Phosphosite changes in mouse E14TG2a embryonic stem cells 30 minutes into epiblast-like cell induction [1-106 of 426]

Mouse E14TG2a embryonic stem cells were switched from naive pluripotency conditions to epiblast-like cell induction. This mimics the transition from pre- to post-implantation epiblast, from naive to primed pluripotency. Epiblast-like cell induction usually withdraws naive-maintenance signals and adds Activin A and FGF2. Phosphopeptides were enriched from whole-cell lysates and compared with uninduced cells.

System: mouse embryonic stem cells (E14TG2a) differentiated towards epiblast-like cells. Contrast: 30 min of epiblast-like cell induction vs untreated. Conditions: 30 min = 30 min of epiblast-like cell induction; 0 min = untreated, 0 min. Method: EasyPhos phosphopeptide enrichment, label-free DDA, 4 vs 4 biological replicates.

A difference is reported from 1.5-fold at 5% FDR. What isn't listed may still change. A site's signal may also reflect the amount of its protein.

Of 12590 phosphorylation sites tested, 333 were higher and 93 lower in “30 min” than in “0 min”.

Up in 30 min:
{"Symbol": "Rps6", "Site": "S235", "Protein id": "P62754", "Protein name": "Small ribosomal subunit protein eS6", "Fold change": "310x", "q": 0.01}
{"Symbol": "Rad23b", "Site": "T159", "Protein id": "P54728", "Protein name": "UV excision repair protein RAD23 homolog B", "Fold change": "45x", "q": 0.01}
{"Symbol": "Gga2", "Site": "S418", "Protein id": "Q6P5E6", "Protein name": "ADP-ribosylation factor-binding protein GGA2", "Fold change": "39x", "q": 0.02}
{"Symbol": "Gga2", "Site": "S414", "Protein id": "Q6P5E6", "Protein name": "ADP-ribosylation factor-binding protein GGA2", "Fold change": "34x", "q": 0.02}
{"Symbol": "Rps6", "Site": "S240", "Protein id": "P62754", "Protein name": "Small ribosomal subunit protein eS6", "Fold change": "27x", "q": 0.04}
{"Symbol": "Rps6", "Site": "S236", "Protein id": "P62754", "Protein name": "Small ribosomal subunit protein eS6", "Fold change": "27x", "q": 0.04}
{"Symbol": "Rad23b", "Site": "T155", "Protein id": "P54728", "Protein name": "UV excision repair protein RAD23 homolog B", "Fold change": "23x", "q": 0.002}
{"Symbol": "Arvcf", "Site": "S914", "Protein id": "P98203", "Protein name": "Splicing regulator ARVCF", "Fold change": "22x", "q": 0.02}
{"Symbol": "Plekhg3", "Site": "S1136", "Protein id": "Q4VAC9", "Protein name": "Pleckstrin homology domain-containing family G member 3", "Fold change": "18x", "q": 0.0004}
{"Symbol": "Plekhg3", "Site": "S1141", "Protein id": "Q4VAC9", "Protein name": "Pleckstrin homology domain-containing family G member 3", "Fold change": "18x", "q": 0.0004}
{"Symbol": "Ranbp2", "Site": "S2088", "Protein id": "Q9ERU9", "Protein name": "E3 SUMO-protein ligase RanBP2", "Fold change": "18x", "q": 0.03}
{"Symbol": "Reps1", "Site": "T481", "Protein id": "O54916", "Protein name": "RalBP1-associated Eps domain-containing protein 1", "Fold change": "18x", "q": 0.01}
{"Symbol": "Tns3", "Site": "S745", "Protein id": "Q5SSZ5", "Protein name": "Tensin-3", "Fold change": "17x", "q": 0.02}
{"Symbol": "Ybx1", "Site": "S100", "Protein id": "P62960", "Protein name": "Y-box-binding protein 1", "Fold change": "17x", "q": 0.01}
{"Symbol": "Kif15", "Site": "T1144", "Protein id": "Q6P9L6", "Protein name": "Kinesin-like protein KIF15", "Fold change": "17x", "q": 0.008}
{"Symbol": "Dnajc6", "Site": "S591", "Protein id": "Q80TZ3", "Protein name": "Auxilin", "Fold change": "16x", "q": 0.02}
{"Symbol": "Ppfibp1", "Site": "S957", "Protein id": "Q8C8U0", "Protein name": "Liprin-beta-1", "Fold change": "16x", "q": 0.007}
{"Symbol": "Nab2", "Site": "S171", "Protein id": "Q61127", "Protein name": "NGFI-A-binding protein 2", "Fold change": "16x", "q": 0.008}
{"Symbol": "Dync1li1", "Site": "T513", "Protein id": "Q8R1Q8", "Protein name": "Cytoplasmic dynein 1 light intermediate chain 1", "Fold change": "15x", "q": 0.001}
{"Symbol": "Akap12", "Site": "S270", "Protein id": "Q9WTQ5", "Protein name": "A-kinase anchor protein 12", "Fold change": "15x", "q": 0.007}
{"Symbol": "Wdhd1", "Site": "S1077", "Protein id": "P59328", "Protein name": "WD repeat and HMG-box DNA-binding protein 1", "Fold change": "15x", "q": 0.01}
{"Symbol": "Pxn", "Site": "S126", "Protein id": "Q8VI36", "Protein name": "Paxillin", "Fold change": "14x", "q": 0.01}
{"Symbol": "Ctnnd2", "Site": "S529", "Protein id": "O35927", "Protein name": "Catenin delta-2", "Fold change": "14x", "q": 0.01}
{"Symbol": "Nop56", "Site": "S554", "Protein id": "Q9D6Z1", "Protein name": "Nucleolar protein 56", "Fold change": "13x", "q": 0.02}
{"Symbol": "Pom121", "Site": "S352", "Protein id": "Q8K3Z9", "Protein name": "Nuclear envelope pore membrane protein POM 121", "Fold change": "13x", "q": 0.001}
{"Symbol": "Cttnbp2nl", "Site": "S559", "Protein id": "Q99LJ0", "Protein name": "CTTNBP2 N-terminal-like protein", "Fold change": "13x", "q": 0.01}
{"Symbol": "Zc3hav1", "Site": "T263", "Protein id": "D3Z5I1", "Protein name": "Zinc finger CCCH-type antiviral protein 1", "Fold change": "13x", "q": 0.03}
{"Symbol": "Pxn", "Site": "S130", "Protein id": "Q8VI36", "Protein name": "Paxillin", "Fold change": "12x", "q": 0.009}
{"Symbol": "Ajuba", "Site": "S246", "Protein id": "Q91XC0", "Protein name": "LIM domain-containing protein ajuba", "Fold change": "12x", "q": 0.03}
{"Symbol": "Morc2a", "Site": "S737", "Protein id": "Q69ZX6", "Protein name": "ATPase MORC2A", "Fold change": "12x", "q": 0.03}
{"Symbol": "Map4k1", "Site": "S405", "Protein id": "P70218", "Protein name": "Mitogen-activated protein kinase kinase kinase kinase 1", "Fold change": "11x", "q": 0.009}
{"Symbol": "Rtn4", "Site": "S223", "Protein id": "Q99P72", "Protein name": "Reticulon-4", "Fold change": "11x", "q": 0.01}
{"Symbol": "Rad18", "Site": "S99 and/or S103", "Protein id": "Q9QXK2", "Protein name": "E3 ubiquitin-protein ligase RAD18", "Fold change": "11x", "q": 0.007}
{"Symbol": "Kmt2c", "Site": "S2811", "Protein id": "Q8BRH4", "Protein name": "Histone-lysine N-methyltransferase", "Fold change": "11x", "q": 0.01}
{"Symbol": "Ranbp2", "Site": "T2342", "Protein id": "Q9ERU9", "Protein name": "E3 SUMO-protein ligase RanBP2", "Fold change": "11x", "q": 0.002}

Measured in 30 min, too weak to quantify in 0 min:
{"Gene": "Gtf2f1", "Residue": "T384", "Accession": "Q3THK3", "Name": "General transcription factor IIF subunit 1", "Replicates detected": "4/4"}
{"Gene": "Tcof1", "Residue": "S1126", "Accession": "O08784", "Name": "Treacle protein", "Replicates detected": "4/4"}
{"Gene": "Golga5", "Residue": "S152", "Accession": "Q9QYE6", "Name": "Golgin subfamily A member 5", "Replicates detected": "4/4"}
{"Gene": "Pex1", "Residue": "S1210", "Accession": "Q5BL07", "Name": "Peroxisomal ATPase PEX1", "Replicates detected": "4/4"}
{"Gene": "Akap12", "Residue": "T272", "Accession": "Q9WTQ5", "Name": "A-kinase anchor protein 12", "Replicates detected": "4/4"}
{"Gene": "Ptpn23", "Residue": "S1179", "Accession": "Q6PB44", "Name": "Tyrosine-protein phosphatase non-receptor type 23", "Replicates detected": "4/4"}
{"Gene": "Ehmt2", "Residue": "S287", "Accession": "Q9Z148", "Name": "Histone-lysine N-methyltransferase EHMT2", "Replicates detected": "4/4"}
{"Gene": "Cast", "Residue": "T309", "Accession": "P51125", "Name": "Calpastatin", "Replicates detected": "4/4"}
{"Gene": "Wwc2", "Residue": "S276 and/or S278", "Accession": "Q6NXJ0", "Name": "Protein WWC2", "Replicates detected": "4/4"}
{"Gene": "Rps6", "Residue": "S244", "Accession": "P62754", "Name": "Small ribosomal subunit protein eS6", "Replicates detected": "4/4"}
{"Gene": "Ehmt2", "Residue": "S285", "Accession": "Q9Z148", "Name": "Histone-lysine N-methyltransferase EHMT2", "Replicates detected": "4/4"}
{"Gene": "Exoc4", "Residue": "S32", "Accession": "O35382", "Name": "Exocyst complex component 4", "Replicates detected": "4/4"}
{"Gene": "Uri1", "Residue": "T438", "Accession": "Q3TLD5", "Name": "Unconventional prefoldin RPB5 interactor", "Replicates detected": "4/4"}
{"Gene": "Fbl", "Residue": "S130", "Accession": "P35550", "Name": "rRNA 2'-O-methyltransferase fibrillarin", "Replicates detected": "4/4"}
{"Gene": "Akap12", "Residue": "S276", "Accession": "Q9WTQ5", "Name": "A-kinase anchor protein 12", "Replicates detected": "4/4"}
{"Gene": "Hnrnpc", "Residue": "S113", "Accession": "Q9Z204", "Name": "Heterogeneous nuclear ribonucleoproteins C1/C2", "Replicates detected": "4/4"}
{"Gene": "Mast4", "Residue": "S255", "Accession": "Q811L6", "Name": "Microtubule-associated serine/threonine-protein kinase 4", "Replicates detected": "4/4"}
{"Gene": "Oxr1", "Residue": "S202", "Accession": "Q4KMM3", "Name": "Oxidation resistance protein 1", "Replicates detected": "4/4"}
{"Gene": "Raf1", "Residue": "S289", "Accession": "Q99N57", "Name": "RAF proto-oncogene serine/threonine-protein kinase", "Replicates detected": "4/4"}
{"Gene": "Rbsn", "Residue": "S214", "Accession": "Q80Y56", "Name": "Rabenosyn-5", "Replicates detected": "4/4"}
{"Gene": "Anks1a", "Residue": "Y472", "Accession": "P59672", "Name": "Ankyrin repeat and SAM domain-containing protein 1A", "Replicates detected": "4/4"}
{"Gene": "Ppfibp1", "Residue": "S37 and/or S40", "Accession": "Q8C8U0", "Name": "Liprin-beta-1", "Replicates detected": "4/4"}
{"Gene": "Kif15", "Residue": "S1141", "Accession": "Q6P9L6", "Name": "Kinesin-like protein KIF15", "Replicates detected": "4/4"}
{"Gene": "Smg6", "Residue": "T478 and/or S483", "Accession": "P61406", "Name": "Telomerase-binding protein EST1A", "Replicates detected": "4/4"}
{"Gene": "Znf281", "Residue": "S197", "Accession": "Q99LI5", "Name": "Zinc finger protein 281", "Replicates detected": "4/4"}
{"Gene": "Styxl2", "Residue": "S432", "Accession": "Q148W8", "Name": "Serine/threonine/tyrosine-interacting-like protein 2", "Replicates detected": "4/4"}
{"Gene": "Med1", "Residue": "S795 and/or T805", "Accession": "Q925J9", "Name": "Mediator of RNA polymerase II transcription subunit 1", "Replicates detected": "4/4"}
{"Gene": "Kat6b", "Residue": "T358", "Accession": "Q8BRB7", "Name": "Histone acetyltransferase KAT6B", "Replicates detected": "4/4"}
{"Gene": "Rhbdf2", "Residue": "S360", "Accession": "Q80WQ6", "Name": "Inactive rhomboid protein 2", "Replicates detected": "4/4"}
{"Gene": "Mid1ip1", "Residue": "T67 and/or S71", "Accession": "Q9CQ20", "Name": "Mid1-interacting protein 1", "Replicates detected": "4/4"}
{"Gene": "Rps6ka6", "Residue": "T388", "Accession": "Q7TPS0", "Name": "Ribosomal protein S6 kinase", "Replicates detected": "4/4"}
{"Gene": "Mecp2", "Residue": "S357", "Accession": "Q9Z2D6", "Name": "Methyl-CpG-binding protein 2", "Replicates detected": "4/4"}
{"Gene": "Vim", "Residue": "S7", "Accession": "P20152", "Name": "Vimentin", "Replicates detected": "4/4"}
{"Gene": "Nfatc2ip", "Residue": "T239", "Accession": "O09130", "Name": "NFATC2-interacting protein", "Replicates detected": "4/4"}
{"Gene": "Arhgef11", "Residue": "T1463", "Accession": "E9Q0A3", "Name": "Rho guanine nucleotide exchange factor 11", "Replicates detected": "4/4"}
{"Gene": "Styxl2", "Residue": "S436", "Accession": "Q148W8", "Name": "Serine/threonine/tyrosine-interacting-like protein 2", "Replicates detected": "4/4"}

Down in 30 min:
{"Gene name": "Atrx", "Site": "S1512", "Protein id": "Q61687", "Protein name": "Transcriptional regulator ATRX", "Fold change": "33x", "q": 0.01}
{"Gene name": "Ankhd1", "Site": "S105", "Protein id": "E9PUR0", "Protein name": "Ankyrin repeat and KH domain containing 1", "Fold change": "23x", "q": 0.007}
{"Gene name": "Map4k4", "Site": "S561", "Protein id": "P97820", "Protein name": "Mitogen-activated protein kinase kinase kinase kinase 4", "Fold change": "22x", "q": 0.01}
{"Gene name": "Dgcr8", "Site": "S95", "Protein id": "Q9EQM6", "Protein name": "Microprocessor complex subunit DGCR8", "Fold change": "19x", "q": 0.03}
{"Gene name": "Afdn", "Site": "S1265", "Protein id": "Q9QZQ1", "Protein name": "Afadin", "Fold change": "18x", "q": 0.02}
{"Gene name": "Plekhg3", "Site": "S502", "Protein id": "Q4VAC9", "Protein name": "Pleckstrin homology domain-containing family G member 3", "Fold change": "13x", "q": 0.02}
{"Gene name": "Rbbp6", "Site": "S245", "Protein id": "P97868", "Protein name": "E3 ubiquitin-protein ligase RBBP6", "Fold change": "13x", "q": 0.03}
{"Gene name": "Ppig", "Site": "S257", "Protein id": "A2AR02", "Protein name": "Peptidyl-prolyl cis-trans isomerase G", "Fold change": "11x", "q": 0.02}
{"Gene name": "Mdn1", "Site": "T4888", "Protein id": "A2ANY6", "Protein name": "Midasin", "Fold change": "10x", "q": 0.008}
{"Gene name": "Deptor", "Site": "S244", "Protein id": "Q570Y9", "Protein name": "DEP domain-containing mTOR-interacting protein", "Fold change": "10x", "q": 0.02}
{"Gene name": "Fip1l1", "Site": "T495", "Protein id": "D3Z4V2", "Protein name": "Pre-mRNA 3'-end-processing factor FIP1", "Fold change": "9x", "q": 0.03}
{"Gene name": "Vipas39", "Site": "S122", "Protein id": "Q8BGQ1", "Protein name": "Spermatogenesis-defective protein 39 homolog", "Fold change": "8.8x", "q": 0.03}
{"Gene name": "Pip5k1b", "Site": "S445", "Protein id": "P70181", "Protein name": "Phosphatidylinositol 4-phosphate 5-kinase type-1 beta", "Fold change": "8.5x", "q": 0.04}
{"Gene name": "Pip5k1b", "Site": "S448", "Protein id": "P70181", "Protein name": "Phosphatidylinositol 4-phosphate 5-kinase type-1 beta", "Fold change": "8.5x", "q": 0.04}
{"Gene name": "Mdn1", "Site": "S4883", "Protein id": "A2ANY6", "Protein name": "Midasin", "Fold change": "8.4x", "q": 0.03}
{"Gene name": "Ibtk", "Site": "S1019", "Protein id": "Q6ZPR6", "Protein name": "Inhibitor of Bruton tyrosine kinase", "Fold change": "8.3x", "q": 0.02}
{"Gene name": "Ibtk", "Site": "S1022", "Protein id": "Q6ZPR6", "Protein name": "Inhibitor of Bruton tyrosine kinase", "Fold change": "8.3x", "q": 0.02}
{"Gene name": "Nup35", "Site": "T279", "Protein id": "Q8R4R6", "Protein name": "Nucleoporin NUP35", "Fold change": "7.6x", "q": 0.03}
{"Gene name": "Ctnnd1", "Site": "S11", "Protein id": "P30999", "Protein name": "Catenin delta-1", "Fold change": "7.4x", "q": 0.04}
{"Gene name": "Srrm2", "Site": "S1650", "Protein id": "Q8BTI8", "Protein name": "Serine/arginine repetitive matrix protein 2", "Fold change": "7.3x", "q": 0.01}
{"Gene name": "Map1a", "Site": "S2226", "Protein id": "Q9QYR6", "Protein name": "Microtubule-associated protein 1A", "Fold change": "7.3x", "q": 0.02}
{"Gene name": "Itpr3", "Site": "S934", "Protein id": "P70227", "Protein name": "Inositol 1,4,5-trisphosphate-gated calcium channel ITPR3", "Fold change": "7.2x", "q": 0.01}
{"Gene name": "Lmna", "Site": "S407", "Protein id": "P48678", "Protein name": "Prelamin-A/C", "Fold change": "7.1x", "q": 0.02}
{"Gene name": "Pcm1", "Site": "S435", "Protein id": "Q9R0L6", "Protein name": "Pericentriolar material 1 protein", "Fold change": "7.1x", "q": 0.03}
{"Gene name": "Polr2a", "Site": "S1875", "Protein id": "P08775", "Protein name": "DNA-directed RNA polymerase II subunit RPB1", "Fold change": "7x", "q": 0.03}
{"Gene name": "Stard3nl", "Site": "S218", "Protein id": "Q9DCI3", "Protein name": "STARD3 N-terminal-like protein", "Fold change": "6.9x", "q": 0.008}
{"Gene name": "Ostf1", "Site": "S214", "Protein id": "Q62422", "Protein name": "Osteoclast-stimulating factor 1", "Fold change": "6.9x", "q": 0.007}
{"Gene name": "Med1", "Site": "S774", "Protein id": "Q925J9", "Protein name": "Mediator of RNA polymerase II transcription subunit 1", "Fold change": "6.8x", "q": 0.01}
{"Gene name": "Akap12", "Site": "S683", "Protein id": "Q9WTQ5", "Protein name": "A-kinase anchor protein 12", "Fold change": "6.8x", "q": 0.03}
{"Gene name": "Med1", "Site": "S772", "Protein id": "Q925J9", "Protein name": "Mediator of RNA polymerase II transcription subunit 1", "Fold change": "6.8x", "q": 0.01}
{"Gene name": "Lpar1", "Site": "S358", "Protein id": "P61793", "Protein name": "Lysophosphatidic acid receptor 1", "Fold change": "6.8x", "q": 0.02}
{"Gene name": "Kansl3", "Site": "S632", "Protein id": "A2RSY1", "Protein name": "KAT8 regulatory NSL complex subunit 3", "Fold change": "6.7x", "q": 0.02}
{"Gene name": "Plekho2", "Site": "S395", "Protein id": "Q8K124", "Protein name": "Pleckstrin homology domain-containing family O member 2", "Fold change": "6.7x", "q": 0.04}
{"Gene name": "Sptan1", "Site": "S1031", "Protein id": "P16546", "Protein name": "Spectrin alpha chain, non-erythrocytic 1", "Fold change": "6.5x", "q": 0.05}
{"Gene name": "Vrk3", "Site": "S115", "Protein id": "Q8K3G5", "Protein name": "Serine/threonine-protein kinase VRK3", "Fold change": "6.4x", "q": 0.05}

The strongest gain is on ribosomal protein S6 S235, with S236 and S240 also among the top increases; these sites are a readout of S6 kinase and RSK activity after growth-factor stimulation. Several nuclear pore proteins (Nup153, Nup98, Pom121, RanBP2) and focal adhesion proteins such as paxillin also gain phosphorylation. At this early time the changes reflect signalling and not changes in protein amount.